## C01G10.8 Activator of Hsp90 ATPase AHSA1-like N-terminal domain-containing protein, Caenorhabditis elegans [Q93168]

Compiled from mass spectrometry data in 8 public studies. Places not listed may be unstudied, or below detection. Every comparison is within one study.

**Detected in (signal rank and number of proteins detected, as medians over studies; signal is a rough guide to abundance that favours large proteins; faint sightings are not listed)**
- young adult; no. 760 of 5400 (1 study)
- L4 larva; no. 840 of 6000 (1 study)
- whole body; no. 960 of 5100 (5 studies, 690 to 1200)
- germline; no. 390 of 720 (1 study)
- dauer larva; no. 820 of 3100 (1 study)
- larva; no. 960 of 3300 (1 study)

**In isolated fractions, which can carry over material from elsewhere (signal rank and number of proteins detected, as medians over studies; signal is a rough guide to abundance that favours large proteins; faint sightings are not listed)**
- L4 larva, mitochondria; no. 560 of 5900 (1 study)

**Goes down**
- day 5 vs day 1 of adulthood, wild type, in whole adult C. elegans worms: 1.6x (n=4)